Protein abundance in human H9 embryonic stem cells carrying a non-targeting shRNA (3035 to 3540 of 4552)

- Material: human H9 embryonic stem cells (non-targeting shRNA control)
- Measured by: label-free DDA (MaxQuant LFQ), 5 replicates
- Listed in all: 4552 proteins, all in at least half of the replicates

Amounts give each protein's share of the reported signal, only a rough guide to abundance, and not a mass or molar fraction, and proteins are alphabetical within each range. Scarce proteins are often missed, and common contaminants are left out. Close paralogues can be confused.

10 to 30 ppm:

| gene | protein |
| --- | --- |
| A0A024RAC9 |  |
| AAGAB | Alpha- and gamma-adaptin-binding protein p34 |
| ABCD3 | ATP-binding cassette sub-family D member 3 |
| ACAD9 | Complex I assembly factor ACAD9, mitochondrial |
| ACAP2 | Arf-GAP with coiled-coil, ANK repeat and PH domain-containing protein 2 |
| ACBD3 | Golgi resident protein GCP60 |
| ACTR1B | Beta-centractin |
| ADA | Adenosine deaminase |
| ADAM10 | Disintegrin and metalloproteinase domain-containing protein 10 |
| AFG2A | ATPase family gene 2 protein homolog A |
| AFG2B | ATPase family gene 2 protein homolog B |
| AGTPBP1 | Cytosolic carboxypeptidase 1 |
| AHCTF1 | Protein ELYS |
| AIF1L | Allograft inflammatory factor 1-like |
| AK6 | Adenylate kinase isoenzyme 6 |
| ALCAM | CD166 antigen |
| ALG2 | Alpha-1,3/1,6-mannosyltransferase ALG2 |
| ALKBH5 | RNA demethylase ALKBH5 |
| AMPD2 | AMP deaminase 2 |
| ANKLE2 | Ankyrin repeat and LEM domain-containing protein 2 |
| ANKS1A | Ankyrin repeat and SAM domain-containing protein 1A |
| AP1M1 | AP-1 complex subunit mu-1 |
| AP2S1 | AP-2 complex subunit sigma |
| APOL2 | Apolipoprotein L2 |
| ARAP3 | Arf-GAP with Rho-GAP domain, ANK repeat and PH domain-containing protein 3 |
| ARFIP2 | Arfaptin-2 |
| ARHGAP8 | Rho GTPase-activating protein 8 |
| ARL8A | ADP-ribosylation factor-like protein 8A |
| ARL8B | ADP-ribosylation factor-like protein 8B |
| ARPP19 | cAMP-regulated phosphoprotein 19 |
| ARRB2 | Beta-arrestin-2 |
| ARVCF | Splicing regulator ARVCF |
| ASCC1 | Activating signal cointegrator 1 complex subunit 1 |
| ASL | Argininosuccinate lyase |
| ATAD3B | ATPase family AAA domain-containing protein 3B |
| ATG16L1 | Autophagy-related protein 16-1 |
| ATG4B | Cysteine protease ATG4B |
| ATG5 | Autophagy protein 5 |
| ATP13A1 | Endoplasmic reticulum transmembrane helix translocase |
| ATP2B1/ATP2B2 | Plasma membrane calcium-transporting ATPase 1 |
| ATP5MG | ATP synthase F(0) complex subunit g, mitochondrial |
| ATXN3 | Ataxin-3 |
| AVEN | Cell death regulator Aven |
| B2RDX5 | threonine--tRNA ligase |
| B4DDU2 | cDNA FLJ60097, highly similar to Tubulin alpha-ubiquitous chain |
| BAG5 | BAG family molecular chaperone regulator 5 |
| BAZ1B | Tyrosine-protein kinase BAZ1B |
| BCAM | Basal cell adhesion molecule |
| BRAP | BRCA1-associated protein |
| BRD3 | Bromodomain-containing protein 3 |
| BROX | BRO1 domain-containing protein BROX |
| BST2 | Bone marrow stromal antigen 2 |
| BUD23 | 18S rRNA (guanine-N(7))-methyltransferase |
| C1orf52 | UPF0690 protein C1orf52 |
| C5orf22 | UPF0489 protein C5orf22 |
| CAB39 | Calcium-binding protein 39 |
| CAND2 | Cullin-associated NEDD8-dissociated protein 2 |
| CAP2 | Adenylyl cyclase-associated protein 2 |
| CAPN5 | Calpain-5 |
| CASK | Peripheral plasma membrane protein CASK |
| CASP6 | Caspase-6 |
| CAST | Calpastatin |
| CBX2 | Chromobox protein homolog 2 |
| CCDC50 | Coiled-coil domain-containing protein 50 |
| CCDC9 | Coiled-coil domain-containing protein 9 |
| CCNA2 | Cyclin-A2 |
| CD276 | CD276 antigen |
| CDC37L1 | Hsp90 co-chaperone Cdc37-like 1 |
| CDC42EP4 | Cdc42 effector protein 4 |
| CDH3 | Cadherin-3 |
| CDK13 | Cyclin-dependent kinase 13 |
| CDK4 | Cyclin-dependent kinase 4 |
| CDK9 | Cyclin-dependent kinase 9 |
| CENPE | Centromere-associated protein E |
| CENPH | Centromere protein H |
| CEP131 | Centrosomal protein of 131 kDa |
| CFAP298 | Cilia- and flagella-associated protein 298 |
| CHD8 | Chromodomain-helicase-DNA-binding protein 8 |
| CHID1 | Chitinase domain-containing protein 1 |
| CKAP2 | Cytoskeleton-associated protein 2 |
| CLIP2 | CAP-GLY domain containing linker protein 2 |
| CLP1 | Polyribonucleotide 5'-hydroxyl-kinase Clp1 |
| CLPB | Mitochondrial disaggregase |
| CMC1 | COX assembly mitochondrial protein homolog |
| COL1A1 | Collagen alpha-1(I) chain |
| COL4A1 | Collagen alpha-1(IV) chain |
| COPS7A | COP9 signalosome complex subunit 7a |
| CORO1A | Coronin-1A |
| COX7C | Cytochrome c oxidase subunit 7C, mitochondrial |
| CPOX | Oxygen-dependent coproporphyrinogen-III oxidase, mitochondrial |
| CSNK1D | Casein kinase I isoform delta |
| CSRP1 | Cysteine and glycine-rich protein 1 |
| CTH | Cystathionine gamma-lyase |
| CTNNA2 | Catenin alpha-2 |
| CUL5 | Cullin-5 |
| CUTC | Copper homeostasis protein cutC homolog |
| CYFIP2 | Cytoplasmic FMR1-interacting protein 2 |
| DAP | Death-associated protein 1 |
| DAP3 | Small ribosomal subunit protein mS29 |
| DBT | Lipoamide acyltransferase component of branched-chain alpha-keto acid dehydrogenase complex, mitochondrial |
| DCAF7 | DDB1- and CUL4-associated factor 7 |
| DCTN6 | Dynactin subunit 6 |
| DDA1 | DET1- and DDB1-associated protein 1 |
| DDX28 | Probable ATP-dependent RNA helicase DDX28 |
| DDX51 | ATP-dependent RNA helicase DDX51 |
| DGKZ | Diacylglycerol kinase zeta |
| DHTKD1 | 2-oxoadipate dehydrogenase complex component E1 |
| DHX33 | ATP-dependent RNA helicase DHX33 |
| DHX37 | Probable ATP-dependent RNA helicase DHX37 |
| DIP2B | Disco-interacting protein 2 homolog B |
| DKFZp686A1765 | Tumor protein D52-like 2, isoform CRA_f |
| DNAJA3 | DnaJ homolog subfamily A member 3, mitochondrial |
| DNAJC17 | DnaJ homolog subfamily C member 17 |
| DOCK1 | Dedicator of cytokinesis protein 1 |
| DOCK6 | Dedicator of cytokinesis protein 6 |
| DUSP12 | Dual specificity protein phosphatase 12 |
| ECHDC1 | Ethylmalonyl-CoA decarboxylase |
| EEF2K | Eukaryotic elongation factor 2 kinase |
| EEFSEC | Selenocysteine-specific elongation factor |
| EFHD1 | EF-hand domain-containing protein D1 |
| EIF1AD | Probable RNA-binding protein EIF1AD |
| EIF2B5 | Translation initiation factor eIF2B subunit epsilon |
| EIF2D | Eukaryotic translation initiation factor 2D |
| EIPR1 | EARP and GARP complex-interacting protein 1 |
| ELMO2 | Engulfment and cell motility protein 2 |
| ELOA | Elongin-A |
| EMC10 | ER membrane protein complex subunit 10 |
| EMC8 | ER membrane protein complex subunit 8 |
| EML1 | Echinoderm microtubule-associated protein-like 1 |
| EMSY | BRCA2-interacting transcriptional repressor EMSY |
| ENDOG | Endonuclease G, mitochondrial |
| EP400 | E1A-binding protein p400 |
| EPB41L5 | Band 4.1-like protein 5 |
| EPHB4 | Ephrin type-B receptor 4 |
| ERAL1 | GTPase Era, mitochondrial |
| ESRP2 | Epithelial splicing regulatory protein 2 |
| ESYT2 | Extended synaptotagmin-2 |
| ETHE1 | Persulfide dioxygenase ETHE1, mitochondrial |
| EXD2 | Exonuclease 3'-5' domain-containing protein 2 |
| EXOC2 | Exocyst complex component 2 |
| F8A1 | 40-kDa huntingtin-associated protein |
| FADS1 | Acyl-CoA (8-3)-desaturase |
| FAF1 | FAS-associated factor 1 |
| FAM120A | Constitutive coactivator of PPAR-gamma-like protein 1 |
| FAM83D | Protein FAM83D |
| FGD4 | FYVE, RhoGEF and PH domain-containing protein 4 |
| FIS1 | Mitochondrial fission 1 protein |
| FKBP15 | FK506-binding protein 15 |
| FLVCR1 | Choline/ethanolamine transporter FLVCR1 |
| FN1 | Fibronectin |
| FN3K | Fructosamine-3-kinase |
| FN3KRP | Ketosamine-3-kinase |
| FNBP1 | Formin-binding protein 1 |
| FSTL1 | Follistatin-related protein 1 |
| FYCO1 | FYVE and coiled-coil domain-containing protein 1 |
| GABPA | GA-binding protein alpha chain |
| GALM | Galactose mutarotase |
| GAN | Gigaxonin |
| GATC | Glutamyl-tRNA(Gln) amidotransferase subunit C, mitochondrial |
| GCC2 | GRIP and coiled-coil domain-containing protein 2 |
| GCHFR | GTP cyclohydrolase 1 feedback regulatory protein |
| GCLM | Glutamate--cysteine ligase regulatory subunit |
| GEMIN6 | Gem-associated protein 6 |
| GGA1 | ADP-ribosylation factor-binding protein GGA1 |
| GID8 | Glucose-induced degradation protein 8 homolog |
| GIGYF1 | GRB10-interacting GYF protein 1 |
| GINS2 | DNA replication complex GINS protein PSF2 |
| GMPPA | Mannose-1-phosphate guanylyltransferase regulatory subunit alpha |
| GNL3L | Guanine nucleotide-binding protein-like 3-like protein |
| GNPAT | Dihydroxyacetone phosphate acyltransferase |
| GOLGA3 | Golgin subfamily A member 3 |
| GOLM1 | Golgi membrane protein 1 |
| GPATCH4 | G patch domain-containing protein 4 |
| GPHN | Gephyrin |
| GRB10 | Growth factor receptor-bound protein 10 |
| GSK3B | Glycogen synthase kinase-3 beta |
| GYG2 | Glycogenin-2 |
| HAUS6 | HAUS augmin-like complex subunit 6 |
| HEATR6 | HEAT repeat-containing protein 6 |
| HERC2 | E3 ubiquitin-protein ligase HERC2 |
| HERC4 | Probable E3 ubiquitin-protein ligase HERC4 |
| HIKESHI | Protein Hikeshi |
| HLTF | Helicase-like transcription factor |
| HMG20A | High mobility group protein 20A |
| HMGN4 | High mobility group nucleosome-binding domain-containing protein 4 |
| HOMER1 | Homer protein homolog 1 |
| HP1BP3 | Heterochromatin protein 1-binding protein 3 |
| HSD17B7 | 3-keto-steroid reductase/17-beta-hydroxysteroid dehydrogenase 7 |
| HSDL2 | Hydroxysteroid dehydrogenase-like protein 2 |
| HSPA4L | Heat shock 70 kDa protein 4L |
| HTATIP2 | Protein HTATIP2 |
| I6TRR8 | non-specific serine/threonine protein kinase |
| IGSF1 | Immunoglobulin superfamily member 1 |
| IMP3 | U3 small nucleolar ribonucleoprotein protein IMP3 |
| IMP4 | U3 small nucleolar ribonucleoprotein protein IMP4 |
| INTS4 | Integrator complex subunit 4 |
| IPO11 | Importin-11 |
| ITGB5 | Integrin beta-5 |
| KAT8 | Histone acetyltransferase KAT8 |
| KCTD15 | BTB/POZ domain-containing protein KCTD15 |
| KCTD5 | BTB/POZ domain-containing protein KCTD5 |
| KDM5C/KDM5D | Lysine-specific demethylase 5C |
| KGD4 | Alpha-ketoglutarate dehydrogenase component 4 |
| KHDRBS3 | KH domain-containing, RNA-binding, signal transduction-associated protein 3 |
| KIF20B | Kinesin-like protein KIF20B |
| KIF3A | Kinesin-like protein KIF3A |
| KLHL7 | Kelch-like protein 7 |
| KNTC1 | Kinetochore-associated protein 1 |
| KRI1 | Protein KRI1 homolog |
| KYAT1 | Kynurenine--oxoglutarate transaminase 1 |
| L1RE1 | LINE-1 retrotransposable element ORF1 protein |
| L2HGDH | L-2-hydroxyglutarate dehydrogenase, mitochondrial |
| LAMTOR2 | Ragulator complex protein LAMTOR2 |
| LARP4B | La-related protein 4B |
| LARP7 | La-related protein 7 |
| LBR | Delta(14)-sterol reductase LBR |
| LCK | Tyrosine-protein kinase Lck |
| LIMD1 | LIM domain-containing protein 1 |
| LIN7A | Protein lin-7 homolog A |
| LMCD1 | LIM and cysteine-rich domains protein 1 |
| LTN1 | E3 ubiquitin-protein ligase listerin |
| LYN | Tyrosine-protein kinase Lyn |
| LZTFL1 | Leucine zipper transcription factor-like protein 1 |
| MAGI1 | Membrane-associated guanylate kinase, WW and PDZ domain-containing protein 1 |
| MANBA | Beta-mannosidase |
| MAP7D1 | MAP7 domain-containing protein 1 |
| MAPK8 | Mitogen-activated protein kinase 8 |
| MCU | Calcium uniporter protein, mitochondrial |
| ME1 | NADP-dependent malic enzyme |
| MEAK7 | MTOR-associated protein MEAK7 |
| MED15 | Mediator of RNA polymerase II transcription subunit 15 |
| MED17 | Mediator of RNA polymerase II transcription subunit 17 |
| MED20 | Mediator of RNA polymerase II transcription subunit 20 |
| MED24 | Mediator of RNA polymerase II transcription subunit 24 |
| MED29 | Mediator of RNA polymerase II transcription subunit 29 |
| MED4 | Mediator of RNA polymerase II transcription subunit 4 |
| MELK | Maternal embryonic leucine zipper kinase |
| MEPCE | 7SK snRNA methylphosphate capping enzyme |
| METTL14 | N(6)-adenosine-methyltransferase non-catalytic subunit METTL14 |
| METTL26 | Methyltransferase-like 26 |
| METTL2B | tRNA N(3)-cytidine methyltransferase METTL2B |
| MFAP2 | Microfibrillar-associated protein 2 |
| MGC16703 |  |
| MGST1 | Microsomal glutathione S-transferase 1 |
| MIS18A | Protein Mis18-alpha |
| MLST8 | Target of rapamycin complex subunit LST8 |
| MMP14 | Matrix metalloproteinase-14 |
| MOGS | Mannosyl-oligosaccharide glucosidase |
| MORC2 | ATPase MORC2 |
| MPDZ | Multiple PDZ domain protein |
| MPHOSPH6 | M-phase phosphoprotein 6 |
| MRPL16 | Large ribosomal subunit protein uL16m |
| MRPL18 | Large ribosomal subunit protein uL18m |
| MRPL27 | Large ribosomal subunit protein bL27m |
| MRPL41 | Large ribosomal subunit protein mL41 |
| MRPL46 | Large ribosomal subunit protein mL46 |
| MRPL53 | Large ribosomal subunit protein mL53 |
| MRPS15 | Small ribosomal subunit protein uS15m |
| MRPS25 | Small ribosomal subunit protein mS25 |
| MRPS35 | Small ribosomal subunit protein mS35 |
| MSI2 | RNA-binding protein Musashi homolog 2 |
| MTCH2 | Mitochondrial carrier homolog 2 |
| MTCL2 | Microtubule cross-linking factor 2 |
| MTHFS | 5-formyltetrahydrofolate cyclo-ligase |
| MTMR9 | Myotubularin-related protein 9 |
| MTPAP | Poly(A) RNA polymerase, mitochondrial |
| MTX2 | Metaxin-2 |
| MYCBP | c-Myc-binding protein |
| MYD88 | Myeloid differentiation primary response protein MyD88 |
| MYL9 | Myosin regulatory light polypeptide 9 |
| MYO5A | Unconventional myosin-Va |
| NABP2 | SOSS complex subunit B1 |
| NAF1 | H/ACA ribonucleoprotein complex non-core subunit NAF1 |
| NBEA | Neurobeachin |
| NCAPD3 | Condensin-2 complex subunit D3 |
| NCBP3 | Nuclear cap-binding protein subunit 3 |
| NCKIPSD | NCK-interacting protein with SH3 domain |
| NCOR2 | Nuclear receptor corepressor 2 |
| NDC1 | Nucleoporin NDC1 |
| NDUFA10 | NADH dehydrogenase [ubiquinone] 1 alpha subcomplex subunit 10, mitochondrial |
| NDUFA13 | NADH dehydrogenase [ubiquinone] 1 alpha subcomplex subunit 13 |
| NDUFA9 | NADH dehydrogenase [ubiquinone] 1 alpha subcomplex subunit 9, mitochondrial |
| NDUFB10 | NADH dehydrogenase [ubiquinone] 1 beta subcomplex subunit 10 |
| NECAP2 | Adaptin ear-binding coat-associated protein 2 |
| NEK9 | Serine/threonine-protein kinase Nek9 |
| NEU1 | Sialidase-1 |
| NIPSNAP2 | Protein NipSnap homolog 2 |
| NISCH | Nischarin |
| NME3 | Nucleoside diphosphate kinase 3 |
| NMRAL1 | NmrA-like family domain-containing protein 1 |
| NOTCH3 | Neurogenic locus notch homolog protein 3 |
| NRAS | GTPase NRas |
| NRBF2 | Nuclear receptor-binding factor 2 |
| NSD2 | Histone-lysine N-methyltransferase NSD2 |
| NUDT1 | Oxidized purine nucleoside triphosphate hydrolase |
| NUDT16L1 | Tudor-interacting repair regulator protein |
| NXT1 | NTF2-related export protein 1 |
| OCLN | Occludin |
| ORC6 | Origin recognition complex subunit 6 |
| OSBPL10 | Oxysterol-binding protein-related protein 10 |
| OSBPL8 | Oxysterol-binding protein-related protein 8 |
| OXA1L | Mitochondrial inner membrane protein OXA1L |
| P3H2 | Prolyl 3-hydroxylase 2 |
| PACSIN3 | Protein kinase C and casein kinase substrate in neurons protein 3 |
| PAK1IP1 | p21-activated protein kinase-interacting protein 1 |
| PALD1 | Paladin |
| PAM16 | Mitochondrial import inner membrane translocase subunit TIM16 |
| PARD6B | Partitioning defective 6 homolog beta |
| PARG | Poly(ADP-ribose) glycohydrolase |
| PARVA | Alpha-parvin |
| PATZ1 | POZ-, AT hook-, and zinc finger-containing protein 1 |
| PAXBP1 | PAX3- and PAX7-binding protein 1 |
| PAXX | Protein PAXX |
| PCLAF | PCNA-associated factor |
| PCYT1B | Choline-phosphate cytidylyltransferase B |
| PDE12 | 2',5'-phosphodiesterase 12 |
| PDXK | Pyridoxal kinase |
| PEG10 | Retrotransposon-derived protein PEG10 |
| PGGT1B | Geranylgeranyl transferase type-1 subunit beta |
| PHACTR4 | Phosphatase and actin regulator 4 |
| PHC1 | Polyhomeotic-like protein 1 |
| PHF10 | PHD finger protein 10 |
| PIK3C3 | Phosphatidylinositol 3-kinase catalytic subunit type 3 |
| PIP4P1 | Type 1 phosphatidylinositol 4,5-bisphosphate 4-phosphatase |
| PIPOX | Peroxisomal sarcosine oxidase |
| PITHD1 | PITH domain-containing protein 1 |
| PLCD1 | 1-phosphatidylinositol 4,5-bisphosphate phosphodiesterase delta-1 |
| PLIN2 | Perilipin-2 |
| PMS1 | PMS1 protein homolog 1 |
| POLE | DNA polymerase epsilon catalytic subunit A |
| POLR1D | DNA-directed RNA polymerases I and III subunit RPAC2 |
| POLR1E | DNA-directed RNA polymerase I subunit RPA49 |
| POLR3B | DNA-directed RNA polymerase III subunit RPC2 |
| POLR3E | DNA-directed RNA polymerase III subunit RPC5 |
| POLR3G | DNA-directed RNA polymerase III subunit RPC7 |
| POP7 | Ribonuclease P protein subunit p20 |
| PPCS | Phosphopantothenate--cysteine ligase |
| PPM1A | Protein phosphatase 1A |
| PPP1R10 | Serine/threonine-protein phosphatase 1 regulatory subunit 10 |
| PPP1R13L | RelA-associated inhibitor |
| PRKAA1 | 5'-AMP-activated protein kinase catalytic subunit alpha-1 |
| PRKD2 | Serine/threonine-protein kinase D2 |
| PRPF38B | Pre-mRNA-splicing factor 38B |
| PSMG4 | Proteasome assembly chaperone 4 |
| PSRC1 | Proline/serine-rich coiled-coil protein 1 |
| PTGES2 | Prostaglandin E synthase 2 |
| PTPN1 | Tyrosine-protein phosphatase non-receptor type 1 |
| PTPN13 | Tyrosine-protein phosphatase non-receptor type 13 |
| PTPN2 | Tyrosine-protein phosphatase non-receptor type 2 |
| PUM2 | Pumilio homolog 2 |
| PYCR3 | Pyrroline-5-carboxylate reductase 3 |
| Q08ES8 | Large ribosomal subunit protein uL5 |
| Q96DP0 | cDNA FLJ31479 fis, clone NT2NE2001634, moderately similar to NADH-UBIQUINONE OXIDOREDUCTASE 9 KD SUBUNIT |
| QRSL1 | Glutamyl-tRNA(Gln) amidotransferase subunit A, mitochondrial |
| RAB35 | Ras-related protein Rab-35 |
| RAB5B | Ras-related protein Rab-5B |
| RAB8B | Ras-related protein Rab-8B |
| RAB9A | Ras-related protein Rab-9A |
| RABEP1 | Rab GTPase-binding effector protein 1 |
| RABL3 | Rab-like protein 3 |
| RAMAC | RNA guanine-N7 methyltransferase activating subunit |
| RANGRF | Ran guanine nucleotide release factor |
| RBBP6 | E3 ubiquitin-protein ligase RBBP6 |
| RBM15B | Putative RNA-binding protein 15B |
| RBM28 | RNA-binding protein 28 |
| RBM33 | RNA-binding protein 33 |
| RBM34 | RNA-binding protein 34 |
| RBM5 | RNA-binding protein 5 |
| RBMS1 | RNA-binding motif, single-stranded-interacting protein 1 |
| RBMXL1 | RNA binding motif protein, X-linked-like-1 |
| RDH14 | Retinol dehydrogenase 14 |
| RELA | Transcription factor p65 |
| REXO4 | RNA exonuclease 4 |
| RHEB | GTP-binding protein Rheb |
| RHOG | Rho-related GTP-binding protein RhoG |
| RMI2 | RecQ-mediated genome instability protein 2 |
| RPF1 | Ribosome production factor 1 |
| RPIA | Ribose-5-phosphate isomerase |
| RPP25L | Ribonuclease P protein subunit p25-like protein |
| RRM2B | Ribonucleoside-diphosphate reductase subunit M2 B |
| S100A6 | Protein S100-A6 |
| SAAL1 | Protein SAAL1 |
| SACS | Sacsin |
| SALL1 | Sal-like protein 1 |
| SAMD4B | Protein Smaug homolog 2 |
| SBNO1 | Protein strawberry notch homolog 1 |
| SCAF1 | Splicing factor, arginine/serine-rich 19 |
| SCAMP1 | Secretory carrier-associated membrane protein 1 |
| SCARB2 | Lysosome membrane protein 2 |
| SCCPDH | Saccharopine dehydrogenase-like oxidoreductase |
| SCPEP1 | Retinoid-inducible serine carboxypeptidase |
| SCYL2 | SCY1-like protein 2 |
| SDE2 | Splicing regulator SDE2 |
| SDF2 | Stromal cell-derived factor 2 |
| SEC63 | Translocation protein SEC63 homolog |
| SELENBP1 | Methanethiol oxidase |
| SELENOH | Selenoprotein H |
| SEMA6A | Semaphorin-6A |
| SEPTIN3 | Neuronal-specific septin-3 |
| SERPINB1 | Leukocyte elastase inhibitor |
| SETD2 | Histone-lysine N-methyltransferase SETD2 |
| SF3B4 | Splicing factor 3B subunit 4 |
| SFRP2 | Secreted frizzled-related protein 2 |
| SFSWAP | Splicing factor, suppressor of white-apricot homolog |
| SHTN1 | Shootin-1 |
| SKP2 | S-phase kinase-associated protein 2 |
| SLC12A2 | Solute carrier family 12 member 2 |
| SLC25A11 | Mitochondrial 2-oxoglutarate/malate carrier protein |
| SLC38A1 | Sodium-coupled neutral amino acid symporter 1 |
| SLC38A2 | Sodium-coupled neutral amino acid symporter 2 |
| SLC39A10 | Zinc transporter ZIP10 |
| SLC4A7 | Sodium bicarbonate cotransporter 3 |
| SLC7A1 | High affinity cationic amino acid transporter 1 |
| SLC7A3 | Cationic amino acid transporter 3 |
| SMC6 | Structural maintenance of chromosomes protein 6 |
| SNAPIN | SNARE-associated protein Snapin |
| SNRPA | U1 small nuclear ribonucleoprotein A |
| SNUPN | Snurportin-1 |
| SORBS2 | Sorbin and SH3 domain-containing protein 2 |
| SP1 | Transcription factor Sp1 |
| SPAST | Spastin |
| SPCS3 | Signal peptidase complex subunit 3 |
| SRC | Proto-oncogene tyrosine-protein kinase Src |
| SREK1 | Splicing regulatory glutamine/lysine-rich protein 1 |
| SRPRB | Signal recognition particle receptor subunit beta |
| STAM2 | Signal transducing adapter molecule 2 |
| STRIP1 | Striatin-interacting protein 1 |
| STX18 | Syntaxin-18 |
| STX5 | Syntaxin-5 |
| SUDS3 | Sin3 histone deacetylase corepressor complex component SDS3 |
| SURF4 | Surfeit locus protein 4 |
| TAB2 | TGF-beta-activated kinase 1 and MAP3K7-binding protein 2 |
| TAF10 | Transcription initiation factor TFIID subunit 10 |
| TAF4 | Transcription initiation factor TFIID subunit 4 |
| TAF9 | Transcription initiation factor TFIID subunit 9 |
| TAOK1 | Serine/threonine-protein kinase TAO1 |
| TATDN1 | Deoxyribonuclease TATDN1 |
| TBC1D17 | TBC1 domain family member 17 |
| TBL2 | Transducin beta-like protein 2 |
| TBPL1 | TATA box-binding protein-like 1 |
| TCAF1 | TRPM8 channel-associated factor 1 |
| TCEAL3/TCEAL5/TCEAL6 | Transcription elongation factor A protein-like 3 |
| TCF3 | Transcription factor E2-alpha |
| TDP2 | Tyrosyl-DNA phosphodiesterase 2 |
| TDRP | Testis development-related protein |
| THADA | tRNA (32-2'-O)-methyltransferase regulator THADA |
| THOC5 | THO complex subunit 5 |
| TJAP1 | Tight junction-associated protein 1 |
| TLK1 | Serine/threonine-protein kinase tousled-like 1 |
| TMEM33 | Transmembrane protein 33 |
| TNIK | TRAF2 and NCK-interacting protein kinase |
| TNPO2 | Transportin-2 |
| TONSL | Tonsoku-like protein |
| TOR1AIP1 | Torsin-1A-interacting protein 1 |
| TP53BP2 | Apoptosis-stimulating of p53 protein 2 |
| TP53RK | EKC/KEOPS complex subunit TP53RK |
| TPMT | Thiopurine S-methyltransferase |
| TRABD | TraB domain-containing protein |
| TRAPPC11 | Trafficking protein particle complex subunit 11 |
| TRAPPC13 | Trafficking protein particle complex subunit 13 |
| TRAPPC6B | Trafficking protein particle complex subunit 6B |
| TRAPPC8 | Trafficking protein particle complex subunit 8 |
| TRIM22 | E3 ubiquitin-protein ligase TRIM22 |
| TRIP4 | Activating signal cointegrator 1 |
| TRMT5 | tRNA (guanine(37)-N(1))-methyltransferase |
| TRMT61A | tRNA (adenine(58)-N(1))-methyltransferase catalytic subunit TRMT61A |
| TSR2 | Pre-rRNA-processing protein TSR2 homolog |
| TSSC4 | U5 small nuclear ribonucleoprotein TSSC4 |
| TUBGCP3 | Gamma-tubulin complex component 3 |
| TWF1 | Twinfilin-1 |
| UACA | Uveal autoantigen with coiled-coil domains and ankyrin repeats |
| UBE2E2/UBE2E3 | Ubiquitin-conjugating enzyme E2 E2 |
| UBE4A | Ubiquitin conjugation factor E4 A |
| UBL7 | Ubiquitin-like protein 7 |
| UBXN4 | UBX domain-containing protein 4 |
| UBXN6 | UBX domain-containing protein 6 |
| UGP2 |  |
| UPF3B | Regulator of nonsense transcripts 3B |
| USP15 | Ubiquitin carboxyl-terminal hydrolase 15 |
| USP19 | Ubiquitin carboxyl-terminal hydrolase 19 |
| USP28 | Ubiquitin carboxyl-terminal hydrolase 28 |
| UTP11 | Probable U3 small nucleolar RNA-associated protein 11 |
| VAV2 | Guanine nucleotide exchange factor VAV2 |
| VIRMA | Protein virilizer homolog |
| VPS11 | Vacuolar protein sorting-associated protein 11 homolog |
| VPS33A | Vacuolar protein sorting-associated protein 33A |
| VPS52 | Vacuolar protein sorting-associated protein 52 homolog |
| VTI1B | Vesicle transport through interaction with t-SNAREs homolog 1B |
| VWA5A | von Willebrand factor A domain-containing protein 5A |
| WAC | WW domain-containing adapter protein with coiled-coil |
| WDR26 | WD repeat-containing protein 26 |
| WDR4 | tRNA (guanine-N(7)-)-methyltransferase non-catalytic subunit WDR4 |
| WDR45B | WD repeat domain phosphoinositide-interacting protein 3 |
| WDR54 | WD repeat-containing protein 54 |
| WIZ | Protein Wiz |
| YJU2 | Splicing factor YJU2 |
| YKT6 | Synaptobrevin homolog YKT6 |
| YME1L1 | ATP-dependent zinc metalloprotease YME1L1 |
| ZFYVE1 | Zinc finger FYVE domain-containing protein 1 |
| ZNF217 | Zinc finger protein 217 |
| ZNF219 | Zinc finger protein 219 |
| ZNF320/ZNF845 | Zinc finger protein 320 |
| ZNF330 | Zinc finger protein 330 |
| ZNF346 | Zinc finger protein 346 |
| ZNF598 | E3 ubiquitin-protein ligase ZNF598 |
| ZWINT | Outer kinetochore KNL1 complex subunit ZWINT |